**LGALS12 – Galectin-12, Homo sapiens**

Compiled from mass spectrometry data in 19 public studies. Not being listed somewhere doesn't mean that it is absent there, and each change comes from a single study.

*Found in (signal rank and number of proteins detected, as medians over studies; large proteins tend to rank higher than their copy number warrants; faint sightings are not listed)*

- thoracic aorta: no. 2700 of 6800 (1 study)
- cultured adipocytes: no. 2600 of 6000 (1 study)
- CD34+ bone marrow cells: no. 2400 of 4100 (1 study)
- blood platelets: no. 2600 of 4100 (1 study)
- platelets: no. 2500 of 3800 (2 studies)
- neutrophils: no. 3200 of 5000 (1 study)
- OCI-AML3 cells: no. 3600 of 6000 (1 study)
- subcutaneous adipose tissue: no. 3300 of 4800 (2 studies, 2700 to 3900)
- esophagus: no. 3800 of 6000 (1 study)
- heart left ventricle: no. 3600 of 5500 (1 study)
- SKM-1 cells: no. 3900 of 6000 (1 study)
- U-937 cells: no. 3800 of 5800 (1 study)
- iPSC-derived macrophages: no. 5200 of 9100 (1 study)
- peripheral blood mononuclear cells: no. 4500 of 6600 (1 study)
- MV4-11 cells: no. 5200 of 8400 (2 studies, 4300 to 6000)

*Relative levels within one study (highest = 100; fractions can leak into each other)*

- adipocytes 100, white adipose tissue 46, stromal vascular fraction 9

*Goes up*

- rosiglitazone vs solvent control, in adipocytes differentiated in culture from stromal vascular fraction cells of human subcutaneous adipose tissue: quantified only in rosiglitazone (n=7)

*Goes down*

- WEHI-092 (10 µM, 24 h) vs DMSO, in human MDA-MB-231 breast cancer cells: 1.9x (n=5)
- WEHI-092 (24 h) vs DMSO, in human MDA-MB-231 breast cancer cells: 1.9x (n=5)
- 10 µM TBBPA vs DMSO (8 days), in in vitro differentiated human SGBS adipocytes: 2.4x (n=4)

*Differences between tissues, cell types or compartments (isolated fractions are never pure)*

- primary adipocytes vs stromal vascular fraction, in Homo sapiens: 12x higher (n=7)
- whole adipose tissue vs stromal vascular fraction, in Homo sapiens: 5.7x higher (n=7)